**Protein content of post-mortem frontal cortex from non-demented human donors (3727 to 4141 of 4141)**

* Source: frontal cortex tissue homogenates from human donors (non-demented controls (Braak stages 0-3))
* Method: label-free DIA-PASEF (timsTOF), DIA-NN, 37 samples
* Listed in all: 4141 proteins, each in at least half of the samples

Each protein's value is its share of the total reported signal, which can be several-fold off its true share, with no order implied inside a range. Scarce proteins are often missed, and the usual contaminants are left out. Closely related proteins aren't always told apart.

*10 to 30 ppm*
symbol	accession
A0A1B0GUL7	A0A1B0GUL7
AAMP	Q13685
ACIN1	Q9UKV3
ACSL4	O60488
ACY3	Q96HD9
ADAM15	Q13444
ADAM9	Q13443
AGFG2	O95081
AGO2	Q9UKV8
AK5	Q9Y6K8
ALDH1L2	Q3SY69
ARFGEF3	Q5TH69
ARMC8	Q8IUR7
ARMCX3	Q9UH62
ASAP2	O43150
ASCC1	Q8N9N2
ASTN2	O75129
BAG5	Q9UL15
BLTP1	Q2LD37
BORCS6	Q96GS4
BRAF	P15056
BRSK2	Q8IWQ3
C1orf50	Q9BV19
C2	P06681
C6	P13671
C9	P02748
CACNB3	P54284
CALCOCO1	Q9P1Z2
CAMK4	Q16566
CBX5	P45973
CCDC177	Q9NQR7
CD58	P19256
CDC5L	Q99459
CDH20	Q9HBT6
CDH6	P55285
CDK18	Q07002
CES2	O00748
CHMP7	Q8WUX9
CIT	O14578
CLN5	O75503
CLTCL1	P53675
CLYBL	Q8N0X4
COL1A1	P02452
CPN2	P22792
CPT1C	Q8TCG5
CRABP2	P29373
CSNK1A1	P48729
CSRP2	Q16527
CTNNA3	Q9UI47
CTSS	P25774
CYP4X1	Q8N118
DCUN1D3	Q8IWE4
DDR1	Q08345
DENND4B	O75064
DHX30	Q7L2E3
DLGAP1	O14490
DMWD	Q09019
ECSIT	Q9BQ95
EGLN1	Q9GZT9
EHD4	Q9H223
EIF2AK4	Q9P2K8
ELMO2	Q96JJ3
ELP2	Q6IA86
FAM171B	Q6P995
FAM98A	Q8NCA5
FCHO2	Q0JRZ9
FGD4	Q96M96
FGFR1OP2	Q9NVK5
FNBP1L	Q5T0N5
GMPPA	Q96IJ6
GOLGA3	Q08378
GOLGA5	Q8TBA6
GYS1	P13807
HLCS	P50747
HM13	Q8TCT9
IQSEC2	Q5JU85
IQSEC3	Q9UPP2
ISLR	O14498
ITGA3	P26006
ITIH1	P19827
ITIH3	Q06033
ITPKB	P27987
KCNC2	Q96PR1
KCND3	Q9UK17
LAMC1	P11047
LLGL2	Q6P1M3
LMBRD2	Q68DH5
LMCD1	Q9NZU5
LUM	P51884
MAN2B1	O00754
MARCHF5	Q9NX47
MARK2	Q7KZI7
MARK3	P27448
MECP2	P51608
MIA3	Q5JRA6
MPO	P05164
MPPED2	Q15777
MPZ	P25189
MROH1	Q8NDA8
MRPL13	Q9BYD1
MRPL48	Q96GC5
MRPS30	Q9NP92
MTA1	Q13330
MYH14	Q7Z406
NID1	P14543
NPC2	P61916
NRBP1	Q9UHY1
NRP1	O14786
NUP205	Q92621
OPHN1	O60890
PALLD	Q8WX93
PANK2	Q9BZ23
PAPSS1	O43252
PDE4D	Q08499
PDLIM4	P50479
PDZD11	Q5EBL8
PF4	P02776
PIK3C3	Q8NEB9
PIM1	P11309
PLG	P00747
PLXND1	Q9Y4D7
PODXL	O00592
PODXL2	Q9NZ53
PPP1R9B	Q96SB3
PROS1	P07225
RANGRF	Q9HD47
RNF13	O43567
RNF181	Q9P0P0
SAR1A	Q9NR31
SARM1	Q6SZW1
SCIN	Q9Y6U3
SCN1A	P35498
SELENOT	P62341
SEMA4A	Q9H3S1
SHANK2	Q9UPX8
SHMT1	P34896
SIPA1L1	O43166
SLC43A2	Q8N370
SLC7A11	Q9UPY5
SMOC1	Q9H4F8
SNRK	Q9NRH2
SNX15	Q9NRS6
SNX7	Q9UNH6
SPTBN4	Q9H254
SRSF5	Q13243
SSTR2	P30874
STK11	Q15831
STK32C	Q86UX6
SYNRG	Q9UMZ2
TAB1	Q15750
TAOK3	Q9H2K8
TBC1D10B	Q4KMP7
TBC1D17	Q9HA65
TBCK	Q8TEA7
TDRKH	Q9Y2W6
TGFBI	Q15582
TGFBR3	Q03167
TGOLN2	O43493
TLE4	Q04727
TNKS1BP1	Q9C0C2
TP53I3	Q53FA7
TRAPPC8	Q9Y2L5
TSC22D4	Q9Y3Q8
USP24	Q9UPU5
UTRN	P46939
VCPIP1	Q96JH7
VPS36	Q86VN1
WDR45	Q9Y484
YAP1	P46937
YIPF6	Q96EC8
ZNF428	Q96B54
ZYG11B	Q9C0D3

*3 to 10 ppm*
symbol	accession
ABCA2	Q9BZC7
ABCC4	O15439
ACBD3	Q9H3P7
ADAR	P55265
ADGRE5	P48960
AGAP1	Q9UPQ3
AKAP1	Q92667
ALOX5	P09917
ALPL	P05186
AMACR	Q9UHK6
AMZ2	Q86W34
ANKRD13A	Q8IZ07
APBB1IP	Q7Z5R6
ARL1	P40616
ATF2	P15336
ATG4C	Q96DT6
ATRNL1	Q5VV63
BST1	Q10588
C12orf57	Q99622
C2CD4C	Q8TF44
C7	P10643
C8B	P07358
CA11	O75493
CACNB1	Q02641
CAMLG	P49069
CC2D1B	Q5T0F9
CCDC127	Q96BQ5
CCDC57	Q2TAC2
CDC42BPA	Q5VT25
CIB1	Q99828
CLCN6	P51797
CLSTN3	Q9BQT9
CMC2	Q9NRP2
CNNM3	Q8NE01
CNTN4	Q8IWV2
COL4A1	P02462
COL6A2	P12110
COMMD1	Q8N668
CSMD1	Q96PZ7
CSTF1	Q05048
CSTF3	Q12996
DAB2IP	Q5VWQ8
DAP3	P51398
DEFA1/DEFA3	P59665
DHCR7	Q9UBM7
DHRS7B	Q6IAN0
DIP2A	Q14689
DIPK1A	Q5T7M9
DMD	P11532
DNAJA4	Q8WW22
DOCK4	Q8N1I0
ECE1	P42892
EIF4E3	Q8N5X7
EIF5B	O60841
ELAPOR1	Q6UXG2
EML3	Q32P44
EPHB3	P54753
EXOSC4	Q9NPD3
FAF2	Q96CS3
FBLN5	Q9UBX5
FBXL15	Q9H469
FBXO41	Q8TF61
FERMT3	Q86UX7
FERRY3	Q9NQ89
FGFR2	P21802
FKBP8	Q14318
FPGT	O14772
FRZB	Q92765
FXYD7	P58549
GCAT	O75600
GCLM	P48507
GFM2	Q969S9
GLUD2	P49448
GMFG	O60234
GSTM4	Q03013
GTPBP1	O00178
GYG2	O15488
H1-10	Q92522
H2AC4/H2AC25/H2AC6	P04908
HAAO	P46952
HCCS	P53701
HDLBP	Q00341
HECTD1	Q9ULT8
HLA-DPA1	P20036
HYPK	Q9NX55
ICA1	Q05084
IGFBP2	P18065
IGFBP5	P24593
IL16	Q14005
IRF2BP2	Q7Z5L9
ISLR2	Q6UXK2
ITGAX	P20702
ITM2B	Q9Y287
ITPR2	Q14571
JAK1	P23458
KCNA1	Q09470
KCNA4	P22459
KCNA6	P17658
KLC4	Q9NSK0
LMOD1	P29536
LMTK3	Q96Q04
LRFN1	Q9P244
LRRC4	Q9HBW1
MAN2A2	P49641
MAP4K4	O95819
MARS1	P56192
MATN2	O00339
MB21D2	Q8IYB1
MCF2L	O15068
MDK	P21741
MRC1	P22897
MRPL49	Q13405
MRPS2	Q9Y399
MRPS5	P82675
MRPS7	Q9Y2R9
MRRF	Q96E11
MSMO1	Q15800
MT-CO3	P00414
MT-ND4	P03905
MTHFR	P42898
MYO1C	O00159
NCBP1	Q09161
NF1	P21359
NMT2	O60551
NPDC1	Q9NQX5
NR2C2AP	Q86WQ0
NRGN	Q92686
NTMT1	Q9BV86
NUCKS1	Q9H1E3
NUDT8	Q8WV74
NUMA1	Q14980
NUP107	P57740
NUP188	Q5SRE5
OARD1	Q9Y530
OSBPL9	Q96SU4
OXSM	Q9NWU1
P4HA1	P13674
PAX2	Q02962
PDCD4	Q53EL6
PECAM1	P16284
PIK3CA	P42336
PIPOX	Q9P0Z9
PITPNM1	O00562
PLCD3	Q8N3E9
PLD1	Q13393
PLD2	O14939
PNMA1	Q8ND90
PON1	P27169
PPEF1	O14829
PPFIA2	O75334
PPM1J	Q5JR12
PRKAG1	P54619
PRORP	O15091
PRRC2A	P48634
PRX	Q9BXM0
PTAR1	Q7Z6K3
PTN	P21246
PTRH2	Q9Y3E5
RAB3B	P20337
RAB3GAP1	Q15042
RAB8A	P61006
RAP2C	Q9Y3L5
RBMXL1	Q96E39
RCC2	Q9P258
RETSAT	Q6NUM9
RIMS2	Q9UQ26
RNF170	Q96K19
RPL29	P47914
RPS6KA1	Q15418
RWDD1	Q9H446
SAA2	P0DJI9
SCPEP1	Q9HB40
SEC16A	O15027
SEH1L	Q96EE3
SELENOF	O60613
SEPHS2	Q99611
SERPIND1	P05546
SESN1	Q9Y6P5
SF3B4	Q15427
SF3B5	Q9BWJ5
SHOC2	Q9UQ13
SKIC2	Q15477
SKIC3	Q6PGP7
SLITRK1	Q96PX8
SMCR8	Q8TEV9
SORCS2	Q96PQ0
SQSTM1	Q13501
SRPRB	Q9Y5M8
SRRM1	Q8IYB3
STAB1	Q9NY15
STAU1	O95793
STK39	Q9UEW8
STX2	P32856
SUSD2	Q9UGT4
TBC1D22A	Q8WUA7
TBC1D5	Q92609
TBL1XR1	Q9BZK7
TCEA1	P23193
TEX2	Q8IWB9
THBS1	P07996
THOC3	Q96J01
THRAP3	Q9Y2W1
TIAL1	Q01085
TIMM22	Q9Y584
TMEM120B	A0PK00
TMEM63C	Q9P1W3
TMEM87A	Q8NBN3
TMEM94	Q12767
TMPPE	Q6ZT21
TNPO3	Q9Y5L0
TNS2	Q63HR2
TNXB	P22105
TP53BP1	Q12888
TPRKB	Q9Y3C4
TRA2A	Q13595
TRAPPC10	P48553
TRAPPC11	Q7Z392
TRIM47	Q96LD4
TSC22D3	Q99576
TSPAN14	Q8NG11
UBL7	Q96S82
UNC13A	Q9UPW8
USP10	Q14694
USP39	Q53GS9
VPS16	Q9H269
VPS18	Q9P253
YBX1	P67809

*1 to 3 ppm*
gene	accession
ABCC1	P33527
ATG9A	Q7Z3C6
COL1A2	P08123
CRPPA	A4D126
CSMD3	Q7Z407
EIF2A	Q9BY44
FAM210A	Q96ND0
GPC4	O75487
IGKV1-6	A0A0C4DH72
MRPL30	Q8TCC3
MRPS9	P82933
MTHFD1L	Q6UB35
NOTCH2	Q04721
PHLDB1	Q86UU1
TRIM3	O75382
UNC119B	A6NIH7